## Isobutyryl-CoA

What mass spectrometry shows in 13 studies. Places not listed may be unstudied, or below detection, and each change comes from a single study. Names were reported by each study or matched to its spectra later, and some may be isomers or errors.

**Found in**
  liver (Mus musculus): 3 studies
  larva (Danio rerio): 1 study
  cecal contents (Mesocricetus auratus): 1 study
  feces (Mus musculus with Clostridia): 1 study
  brown adipose tissue (Mus musculus): 1 study
  cecal contents (Mus musculus): 1 study
  small intestine (Mus musculus): 1 study
  cultured cells (Porphyromonas gingivalis): 1 study
  liver (Rattus norvegicus): 1 study
  cecal contents (microbial community with Mus musculus): 1 study

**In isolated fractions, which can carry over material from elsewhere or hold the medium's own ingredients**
  reactor water, culture medium (microbial community): 1 study

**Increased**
  CID661578 (10 µM, 24 h) vs DMSO [whole 5 dpf zebrafish larvae (pools of 10)]: 2.9-fold (n=6)
  cysteine-rich diet vs purified control diet [small intestine of adult mice]: 1.6-fold (n=7)

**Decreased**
  Idh3b siRNA vs control siRNA, day 7 of differentiation [mouse 3T3-L1 cells]: 2.4-fold (n=3)
  36 °C vs 22 °C ambient temperature for 7 days [cecal contents of mice]: 2.3-fold (n=10)
  curcumin vs untreated, 24 h anaerobic growth in TSB [Porphyromonas gingivalis ATCC 33277 cells grown in TSB]: 2.2-fold (n=3)